## Hordeum vulgare A0A287F6T5, Uncharacterized protein

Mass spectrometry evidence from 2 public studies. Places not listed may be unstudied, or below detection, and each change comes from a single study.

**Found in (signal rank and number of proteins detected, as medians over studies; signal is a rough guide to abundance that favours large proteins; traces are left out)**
- root tip; #36 of 3900 (1 study)
- root; #77 of 1900 (1 study)
- shoot; #99 of 1800 (1 study)

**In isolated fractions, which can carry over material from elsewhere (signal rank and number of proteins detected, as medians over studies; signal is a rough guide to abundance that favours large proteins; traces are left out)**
- root tip, chromosome-depleted fraction; #280 of 4200 (1 study)
- root tip, chromosomes; #370 of 3400 (1 study)